Title: Caenorhabditis elegans mogs-1 – Mannosyl-oligosaccharide glucosidase [Q19426]

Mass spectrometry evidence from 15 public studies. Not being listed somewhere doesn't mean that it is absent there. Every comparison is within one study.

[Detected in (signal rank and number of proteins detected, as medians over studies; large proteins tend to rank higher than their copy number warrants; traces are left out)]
* L4 larva | #1900 of 6000 (1 study)
* intestine | #1300 of 2100 (1 study)
* whole animal | #2300 of 5500 (2 studies, 2200 to 2400)
* young adult | #2200 of 5200 (2 studies, 1600 to 2900)
* whole organism | #2600 of 4500 (3 studies, 2100 to 2700)
* larva | #2200 of 3300 (1 study)
* whole body | #3000 of 5200 (5 studies, 2400 to 3100)

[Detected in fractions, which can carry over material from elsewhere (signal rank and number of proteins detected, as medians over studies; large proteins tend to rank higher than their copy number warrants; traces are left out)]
* L4 larva, mitochondria | #950 of 5900 (1 study)

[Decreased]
* added Sip1 vs no added chaperone — insoluble fraction of lysate from non-synchronized hsp-17 deletion Caenorhabditis elegans heated at 37 °C — 3× (n=4)

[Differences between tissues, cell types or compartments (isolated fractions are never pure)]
* gonad vs intestine, single-worm tissue — Caenorhabditis elegans — quantified only in intestine, 1 worm (n=6)
* gonad vs intestine, tissue pooled from five worms — Caenorhabditis elegans — 22× lower (n=4)